== Phe-Met ==

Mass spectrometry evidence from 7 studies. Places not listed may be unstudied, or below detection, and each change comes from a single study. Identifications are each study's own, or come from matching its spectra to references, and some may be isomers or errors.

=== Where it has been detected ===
stool (Homo sapiens): 2 studies
MDA-MB-231 cells (Homo sapiens): 1 study
intestinal lumen (Homo sapiens): 1 study
A549 cells (Homo sapiens): 1 study
A549 cells (Homo sapiens with Rickettsia parkeri): 1 study
plant tissue (Pithecellobium dulce): 1 study
plant tissue (Polygonatum cyrtonema): 1 study
plant tissue (Portulaca oleracea): 1 study
feces (Rattus norvegicus): 1 study
cultured cells (Veillonella parvula): 1 study

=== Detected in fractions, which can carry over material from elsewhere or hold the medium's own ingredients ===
cultured cells, culture medium (Veillonella parvula): 1 study